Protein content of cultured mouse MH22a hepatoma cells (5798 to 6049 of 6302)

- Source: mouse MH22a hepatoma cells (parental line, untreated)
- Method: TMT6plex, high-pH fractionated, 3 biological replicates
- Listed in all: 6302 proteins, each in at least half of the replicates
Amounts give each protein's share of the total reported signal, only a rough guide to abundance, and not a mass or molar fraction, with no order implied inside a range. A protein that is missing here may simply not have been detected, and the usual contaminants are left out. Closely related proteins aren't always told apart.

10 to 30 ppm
- Appl2
- Casp2
- Cdc45
- Dtx2
- Gatad1
- Ilvbl
- Ints14
- Mis12
- Osbpl7
- Poli
- Q3U6N9
- Rnf14
- Tarbp1
- Tlcd1
- Vps37b

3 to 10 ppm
- Abcc3
- Abi2
- Abracl
- Abtb3
- Acbd4
- Actg2
- Adck4
- Afap1
- Aida
- Aldh3b1
- Alg12
- Amdhd1
- Amn
- Ankrd40
- Arfgef3
- Arhgap11a
- Arhgap19
- Arhgap26
- Arl1
- Atg14
- Atg9a
- Atp2c1
- Atp5j
- Atp5mf
- Atxn7l3b
- Axl
- B3gnt3
- Bcl7a
- Bfsp1
- Brd1
- C1qbp
- Cacnb3
- Cacul1
- Camkk1
- Camlg
- Casq1
- Ccdc71
- Ccdc80
- Ccdc92
- Cdadc1
- Cdc37l1
- Cenpi
- Chd1l
- Clock
- Cmc1
- Cnnm3
- Coprs
- Cox19
- Csnk2b
- Cspp1
- Cwc15
- Deptor
- Det1
- Dhps
- Dna2
- Dop1b
- Dot1l
- Dtx3l
- Efcab14
- Efcab7
- Eif1ad
- Eif4e2
- Elovl1
- Enc1
- Entpd3
- Evi5l
- F6V0H0 Protein Pagr1b
- Fam109b
- Fam117b
- Fam241a
- Fancb
- Fbxo3
- Fbxw8
- Fez2
- Fmn1
- Fosl2
- Frs2
- Gab2
- Gabarapl1
- Get3
- Gm10488
- Gm7694
- Gosr2
- Gpn2
- Gpn3
- Gtpbp10
- H2az2
- Heca
- Helq
- Hmgcr
- Homez
- Iqce
- Iqsec1
- Itm2b
- Itpka
- Itpkc
- J3QND8 Protein Gm6768
- J3QP80
- Jun
- Kansl3
- Kat5
- Kdm4b
- Klhl28
- Knl1
- Krt19
- Large
- Lhpp
- Lrrc20
- Lsm11
- Ly75
- Lyst
- Maml3
- Map4k3
- Mbtps1
- Mdm1
- Mdp1
- Med26
- Mef2a
- Mettl17
- Mettl9
- Mgat5
- Micall1
- Mllt1
- Mocs2
- Mpzl1
- Mrm1
- Mrpl40
- Mt2
- Mtbp
- Nadk
- Nde1
- Ndrg3
- Nectin2
- Nfatc2ip
- Nipa1
- Nol12
- Nr1h2
- Nr2f6
- Nucb2
- Ormdl3
- Otud5
- Pcolce
- Pdpn
- Pdzd11
- Phaf1
- Phf19
- Phf20l1
- Pnpla7
- Ppm1f
- Ppp1r14b
- Psrc1
- Q8K039
- Rab3b
- Rab4a
- Rabif
- Rad51c
- Rcbtb1
- Rcor3
- Recql5
- Rel
- Rell1
- Rgs10
- Rhbdf2
- Rnf169
- Rpusd4
- Rrad
- Runx2
- Rusf1
- Sacs
- Scarb1
- Sdhaf4
- Sel1l3
- Sh3bp1
- Shroom1
- Sik2
- Skil
- Slc12a6
- Slc38a7
- Slc9a1
- Slco2a1
- Slx4
- Snrnp27
- Snrpc
- Snx24
- Snx25
- Spag7
- Sparc
- Srebf2
- Ss18l1
- Ssx2ip
- Syngr1
- Taf11
- Taf1b
- Tango6
- Tbc1d10b
- Tbc1d22b
- Tefm
- Tfdp1
- Tgfb1
- Thumpd2
- Timm13
- Tma16
- Tmco6
- Tmem59
- Tmem9
- Tnfaip3
- Tor4a
- Tpbg
- Trafd1
- Trim44
- Trim65
- Trpv4
- Tshz1
- Tspan9
- Tsr3
- Ttc19
- Unc5b
- Usp22
- Vma22
- Vps4a
- Wdr59
- Wrap73
- Xrcc2
- Yaf2
- Ydjc
- Yif1b
- Zbtb17
- Zfp36l1
- Zfp384
- Zfp444
- Zfp706
- Zfp729a
- Zmym1
- Znf511
- Znf593
- Znhit2
- Zscan25